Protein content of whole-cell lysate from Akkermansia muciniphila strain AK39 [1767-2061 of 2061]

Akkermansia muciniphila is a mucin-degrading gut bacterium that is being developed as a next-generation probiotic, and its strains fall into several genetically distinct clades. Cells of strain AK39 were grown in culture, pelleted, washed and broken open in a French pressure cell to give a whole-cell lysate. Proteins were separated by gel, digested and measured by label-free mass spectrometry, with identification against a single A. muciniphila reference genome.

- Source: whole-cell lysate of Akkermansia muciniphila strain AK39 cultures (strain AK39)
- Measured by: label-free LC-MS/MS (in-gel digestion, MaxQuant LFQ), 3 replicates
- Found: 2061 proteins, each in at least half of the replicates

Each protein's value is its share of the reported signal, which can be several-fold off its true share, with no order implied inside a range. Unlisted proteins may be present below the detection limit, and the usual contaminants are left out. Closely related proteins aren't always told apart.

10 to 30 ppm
- bioB – Biotin synthase
- pnp – Polyribonucleotide nucleotidyltransferase
- WP_012420104.1 – ankyrin repeat domain-containing protein
- WP_012420617.1 – glycosyltransferase family 2 protein
- WP_012420812.1 – DUF58 domain-containing protein
- WP_012420830.1 – pyridoxal phosphate-dependent aminotransferase
- WP_022197916.1 – ferrous iron transport protein B
- WP_022198151.1 – protein phosphatase 2C domain-containing protein
- WP_022198805.1 – phosphatidylserine decarboxylase
- WP_022395897.1 – glycosyltransferase
- WP_022396224.1 – SHD1 domain-containing protein
- WP_022396248.1 – carbamoyltransferase HypF
- WP_022396375.1 – DUF805 domain-containing protein
- WP_022396674.1 – putative Na+/H+ antiporter
- WP_022396706.1 – hypothetical protein
- WP_022396732.1 – substrate-binding domain-containing protein
- WP_022396834.1 – alkaline phosphatase
- WP_022396921.1 – MFS transporter
- WP_022397010.1 – PfkB family carbohydrate kinase
- WP_022397085.1 – RluA family pseudouridine synthase
- WP_022397359.1 – carbohydrate porin
- WP_022397477.1 – hypothetical protein
- WP_022397645.1 – serine/threonine protein kinase
- WP_022397960.1 – methylmalonyl Co-A mutase-associated GTPase MeaB
- WP_022398147.1 – ATP-binding cassette domain-containing protein
- WP_022398174.1 – uracil-DNA glycosylase
- WP_046436520.1 – branched-chain-amino-acid transaminase
- WP_094140251.1 – ROK family protein
- WP_094140487.1 – WecB/TagA/CpsF family glycosyltransferase
- WP_094140795.1 – ion transporter
- WP_102721027.1 – RDD family protein
- WP_102721111.1 – glycosyltransferase
- WP_102721124.1 – class I SAM-dependent methyltransferase
- WP_102721204.1 – FAD-dependent oxidoreductase
- WP_102721207.1 – glycosyltransferase family 4 protein
- WP_102721231.1 – HAMP domain-containing histidine kinase
- WP_102721275.1 – energy-coupling factor ABC transporter ATP-binding protein
- WP_102721354.1 – SUMF1/EgtB/PvdO family nonheme iron enzyme
- WP_102721383.1 – sodium:alanine symporter family protein
- WP_102721430.1 – hypothetical protein
- WP_102721485.1 – precorrin-4 C(11)-methyltransferase
- WP_102721521.1 – cytochrome b/b6 domain-containing protein
- WP_102721556.1 – LysR family transcriptional regulator
- WP_102721575.1 – beta-N-acetylhexosaminidase
- WP_102721600.1 – glycosyltransferase
- WP_102721610.1 – nitroreductase family protein
- WP_102721713.1 – tRNA uridine-5-carboxymethylaminomethyl(34) synthesis enzyme MnmG
- WP_102721726.1 – ornithine cyclodeaminase
- WP_102721849.1 – tyrosine recombinase XerC
- WP_102721904.1 – class I mannose-6-phosphate isomerase
- WP_102721917.1 – sugar O-acetyltransferase
- WP_102721936.1 – ABC transporter ATP-binding protein
- WP_102721942.1 – bifunctional heptose 7-phosphate kinase/heptose 1-phosphate adenyltransferase
- WP_102721975.1 – hypothetical protein
- WP_102722002.1 – thioredoxin family protein
- WP_102722036.1 – DUF4230 domain-containing protein
- WP_102722067.1 – sugar phosphate nucleotidyltransferase
- WP_102722082.1 – hypothetical protein
- WP_102722117.1 – glycosyltransferase family 4 protein
- WP_102722136.1 – nucleotidyl transferase AbiEii/AbiGii toxin family protein
- WP_102722147.1 – NAD(+) synthase
- WP_102722241.1 – portal protein
- WP_102722242.1 – hypothetical protein
- WP_102722265.1 – phosphopyruvate hydratase
- WP_102722325.1 – potassium channel family protein
- WP_102722334.1 – transcriptional regulator
- WP_102722342.1 – cardiolipin synthase
- WP_102722366.1 – hypothetical protein
- WP_102722368.1 – hypothetical protein
- WP_102722427.1 – helix-turn-helix domain-containing protein
- WP_102722588.1 – hypothetical protein
- WP_102722589.1 – polymer-forming cytoskeletal protein
- WP_102722629.1 – dTDP-4-amino-4,6-dideoxygalactose transaminase
- WP_102722674.1 – polyphosphate kinase 2 family protein
- WP_102722697.1 – F0F1 ATP synthase subunit A
- WP_102722766.1 – L-serine ammonia-lyase
- WP_102722811.1 – ATP-dependent helicase HrpB
- WP_102722837.1 – hypothetical protein
- WP_102722884.1 – hypothetical protein
- WP_102722930.1 – type I-C CRISPR-associated protein Cas8c/Csd1
- WP_102722934.1 – excinuclease ABC subunit UvrB
- WP_102722939.1 – AraC family transcriptional regulator
- WP_102726533.1 – DUF3313 family protein
- WP_102731472.1 – RHS repeat protein
- WP_102731822.1 – hypothetical protein
- WP_102733161.1 – hypothetical protein
- WP_102733388.1 – L-fuculokinase
- WP_102733613.1 – endonuclease III
- WP_102734060.1 – type I-C CRISPR-associated protein Cas5c
- WP_102734162.1 – class I mannose-6-phosphate isomerase
- WP_102734806.1 – alpha/beta hydrolase
- WP_102734960.1 – hypothetical protein
- WP_123051989.1 – peptidylprolyl isomerase
- WP_128153832.1 – autotransporter outer membrane beta-barrel domain-containing protein
- WP_128153882.1 – hypothetical protein
- WP_128153900.1 – polysaccharide deacetylase family protein
- WP_128153950.1 – hypothetical protein
- WP_128157632.1 – VWA domain-containing protein
- WP_143245840.1 – hypothetical protein
- WP_146018165.1 – hypothetical protein
- WP_146019615.1 – hypothetical protein
- WP_146021083.1 – hypothetical protein
- WP_157738220.1 – L,D-transpeptidase family protein
- WP_161994062.1 – F0F1 ATP synthase subunit A
- WP_162000380.1 – trypsin-like peptidase domain-containing protein
- WP_180970939.1 – sel1 repeat family protein
- WP_180971041.1 – L,D-transpeptidase family protein
- WP_180971045.1 – NPCBM/NEW2 domain-containing protein
- WP_180971052.1 – 5-formyltetrahydrofolate cyclo-ligase
- WP_180971091.1 – polysaccharide pyruvyl transferase family protein
- WP_180971100.1 – uracil-DNA glycosylase
- WP_180971825.1 – protein kinase
- WP_180971848.1 – TIGR03790 family protein
- WP_205575921.1 – methyltransferase domain-containing protein
- WP_205575943.1 – YdcF family protein
- WP_232051390.1 – GIY-YIG nuclease family protein
- WP_232051411.1 – alpha/beta fold hydrolase
- WP_233420555.1 – glutamyl-tRNA reductase
- WP_240454324.1 – NAD(P)H-dependent oxidoreductase
- WP_240454362.1 – RHS repeat-associated core domain-containing protein
- WP_256151033.1 – isoprenyl transferase

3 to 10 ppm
- WP_012420626.1 – adenylyltransferase/cytidyltransferase family protein
- WP_012420683.1 – beta-phosphoglucomutase family hydrolase
- WP_012420730.1 – low molecular weight protein arginine phosphatase
- WP_022197460.1 – thioredoxin family protein
- WP_022197564.1 – Amuc_1434 family mucin 2-degrading aspartic protease
- WP_022197960.1 – thioesterase
- WP_022198162.1 – tRNA uridine-5-carboxymethylaminomethyl(34) synthesis enzyme MnmG
- WP_022198475.1 – GDSL-type esterase/lipase family protein
- WP_022198792.1 – alpha-amylase family glycosyl hydrolase
- WP_022396266.1 – acyltransferase
- WP_022396725.1 – beta-N-acetylhexosaminidase
- WP_022396729.1 – antibiotic biosynthesis monooxygenase
- WP_022396773.1 – polysaccharide biosynthesis/export family protein
- WP_022397161.1 – DUF58 domain-containing protein
- WP_022397344.1 – hypothetical protein
- WP_022397480.1 – AI-2E family transporter
- WP_022398195.1 – dephospho-CoA kinase
- WP_046435568.1 – glycosyltransferase family 2 protein
- WP_046437001.1 – hypothetical protein
- WP_046437840.1 – DUF4332 domain-containing protein
- WP_065529993.1 – tRNA glutamyl-Q(34) synthetase GluQRS
- WP_094139432.1 – hypothetical protein
- WP_094139784.1 – SUMF1/EgtB/PvdO family nonheme iron enzyme
- WP_094140339.1 – chromosomal replication initiator protein DnaA
- WP_102720989.1 – 8-amino-7-oxononanoate synthase
- WP_102721024.1 – DNA recombination protein RmuC
- WP_102721028.1 – FtsX-like permease family protein
- WP_102721118.1 – hypothetical protein
- WP_102721162.1 – hypothetical protein
- WP_102721194.1 – hypothetical protein
- WP_102721196.1 – ankyrin repeat domain-containing protein
- WP_102721212.1 – hypothetical protein
- WP_102721305.1 – putative Ig domain-containing protein
- WP_102721322.1 – 2-iminoacetate synthase ThiH
- WP_102721339.1 – RsmB/NOP family class I SAM-dependent RNA methyltransferase
- WP_102721348.1 – O-antigen ligase family protein
- WP_102721376.1 – 2-isopropylmalate synthase
- WP_102721385.1 – GNAT family N-acetyltransferase
- WP_102721398.1 – hypothetical protein
- WP_102721407.1 – RNA polymerase factor sigma-54
- WP_102721491.1 – sirohydrochlorin cobaltochelatase
- WP_102721522.1 – nickel-dependent hydrogenase large subunit
- WP_102721550.1 – glycoside hydrolase family 43 protein
- WP_102721562.1 – hypothetical protein
- WP_102721594.1 – riboflavin biosynthesis protein RibF
- WP_102721734.1 – peptide chain release factor-like protein
- WP_102721789.1 – NUDIX hydrolase
- WP_102721795.1 – phosphotransferase
- WP_102721810.1 – adenosylcobinamide-phosphate synthase CbiB
- WP_102721814.1 – bifunctional adenosylcobinamide kinase/adenosylcobinamide-phosphate guanylyltransferase
- WP_102721932.1 – M28 family peptidase
- WP_102722010.1 – hypothetical protein
- WP_102722015.1 – ABC transporter permease subunit
- WP_102722069.1 – apolipoprotein N-acyltransferase
- WP_102722126.1 – Holliday junction branch migration DNA helicase RuvB
- WP_102722155.1 – ankyrin repeat domain-containing protein
- WP_102722164.1 – DNA replication and repair protein RecF
- WP_102722182.1 – lipoyl(octanoyl) transferase LipB
- WP_102722229.1 – hypothetical protein
- WP_102722230.1 – N-acetylmuramoyl-L-alanine amidase
- WP_102722277.1 – glycosyl hydrolase family 18 protein
- WP_102722297.1 – A/G-specific adenine glycosylase
- WP_102722365.1 – hypothetical protein
- WP_102722418.1 – tRNA lysidine(34) synthetase TilS
- WP_102722444.1 – cytochrome c biogenesis protein CcsA
- WP_102722483.1 – beta-N-acetylhexosaminidase
- WP_102722502.1 – UvrD-helicase domain-containing protein
- WP_102722503.1 – PD-(D/E)XK nuclease family protein
- WP_102722583.1 – DUF167 domain-containing protein
- WP_102722592.1 – YkgJ family cysteine cluster protein
- WP_102722725.1 – M60 family metallopeptidase
- WP_102722796.1 – excinuclease ABC subunit UvrC
- WP_102722824.1 – hypothetical protein
- WP_102722887.1 – acyltransferase
- WP_102722891.1 – PDZ domain-containing protein
- WP_102722918.1 – NAD(P)H-hydrate dehydratase
- WP_102722937.1 – MFS transporter
- WP_102732387.1 – polyphosphate kinase 2 family protein
- WP_102732613.1 – pyruvate, phosphate dikinase
- WP_102733084.1 – hypothetical protein
- WP_102733113.1 – hypothetical protein
- WP_102733160.1 – hypothetical protein
- WP_102733386.1 – sugar MFS transporter
- WP_102733754.1 – hypothetical protein
- WP_102733960.1 – alpha-galactosidase
- WP_102734178.1 – 30S ribosomal protein S9
- WP_102734439.1 – terpene cyclase/mutase family protein
- WP_102734554.1 – 2-oxoglutarate dehydrogenase E1 component
- WP_102734588.1 – hypothetical protein
- WP_102734593.1 – exo-alpha-sialidase
- WP_102734652.1 – efflux RND transporter permease subunit
- WP_102734854.1 – ABC transporter substrate-binding protein
- WP_102734888.1 – serine/threonine protein kinase
- WP_102734913.1 – tRNA uridine-5-carboxymethylaminomethyl(34) synthesis GTPase MnmE
- WP_102734933.1 – penicillin-binding protein 2
- WP_102734952.1 – autotransporter outer membrane beta-barrel domain-containing protein
- WP_102752981.1 – hypothetical protein
- WP_123051842.1 – PEP-CTERM sorting domain-containing protein
- WP_128153404.1 – hypothetical protein
- WP_128153690.1 – protein kinase
- WP_128191241.1 – sulfatase-like hydrolase/transferase
- WP_146018111.1 – hypothetical protein
- WP_146018115.1 – BACON domain-containing protein
- WP_146018122.1 – polysaccharide pyruvyl transferase family protein
- WP_146018145.1 – hypothetical protein
- WP_146018197.1 – hypoxanthine phosphoribosyltransferase
- WP_146018241.1 – hypothetical protein
- WP_146018294.1 – alpha/beta hydrolase
- WP_146019644.1 – hypothetical protein
- WP_161994039.1 – apolipoprotein N-acyltransferase
- WP_161994083.1 – MFS transporter
- WP_161994123.1 – peptide chain release factor N(5)-glutamine methyltransferase
- WP_161994125.1 – metal ABC transporter substrate-binding protein
- WP_161994170.1 – class A beta-lactamase
- WP_161994241.1 – M60 family metallopeptidase
- WP_161994244.1 – tetratricopeptide repeat protein
- WP_162000107.1 – glycoside hydrolase
- WP_180970937.1 – site-specific integrase
- WP_180970938.1 – PEP-CTERM sorting domain-containing protein
- WP_180970966.1 – aminotransferase class I/II-fold pyridoxal phosphate-dependent enzyme
- WP_180970980.1 – RecQ family ATP-dependent DNA helicase
- WP_180970988.1 – PA14 domain-containing protein
- WP_180971074.1 – EF-hand domain-containing protein
- WP_180976246.1 – exo-alpha-sialidase
- WP_197736725.1 – beta-galactosidase
- WP_205572125.1 – DUF3320 domain-containing protein
- WP_205575875.1 – hypothetical protein
- WP_205575906.1 – hypothetical protein
- WP_205575926.1 – RHS repeat protein
- WP_205575946.1 – RHS repeat-associated core domain-containing protein
- WP_205575952.1 – hypothetical protein
- WP_232051428.1 – hydrogenase small subunit
- WP_240454304.1 – CCA tRNA nucleotidyltransferase
- WP_240454337.1 – glutamyl-tRNA reductase
- WP_240454339.1 – ABC transporter permease
- WP_240454369.1 – beta-N-acetylhexosaminidase

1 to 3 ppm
- mutL – DNA mismatch repair protein MutL
- rplT – Large ribosomal subunit protein bL20
- WP_012419185.1 – hypothetical protein
- WP_012420851.1 – hypothetical protein
- WP_022198018.1 – hypothetical protein
- WP_022198202.1 – pyridoxal phosphate-dependent aminotransferase
- WP_022396758.1 – cytochrome ubiquinol oxidase subunit I
- WP_022397130.1 – carboxymuconolactone decarboxylase family protein
- WP_035196530.1 – chaperonin GroEL
- WP_046437682.1 – galactokinase
- WP_094139644.1 – CatA-like O-acetyltransferase
- WP_094140043.1 – hypothetical protein
- WP_102721460.1 – phage portal protein
- WP_102721496.1 – hypothetical protein
- WP_102722439.1 – hypothetical protein
- WP_102722482.1 – family 16 glycosylhydrolase
- WP_102722596.1 – retroviral-like aspartic protease family protein
- WP_102733320.1 – M60 family metallopeptidase
- WP_102734695.1 – catalase HPII
- WP_102734978.1 – 2-hydroxyacid dehydrogenase
- WP_146019627.1 – hypothetical protein
- WP_161994177.1 – alpha-N-acetylglucosaminidase
- WP_180970994.1 – nitroreductase family protein
- WP_180971031.1 – M60 family metallopeptidase
- WP_180976234.1 – RHS repeat-associated core domain-containing protein
- WP_213075226.1 – VWA domain-containing protein
- WP_244060137.1 – glycosyltransferase family 2 protein

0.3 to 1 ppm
- WP_022197033.1 – hypothetical protein
- WP_065528672.1 – trigger factor
- WP_102721390.1 – RHS repeat protein
- WP_102721981.1 – hypothetical protein
- WP_102734873.1 – tetratricopeptide repeat protein
- WP_102734963.1 – sugar-binding protein
- WP_128153425.1 – hypothetical protein
- WP_128153774.1 – hypothetical protein
- WP_205575889.1 – DUF935 family protein

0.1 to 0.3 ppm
- WP_102734849.1 – hypothetical protein
- WP_240451517.1 – DUF5110 domain-containing protein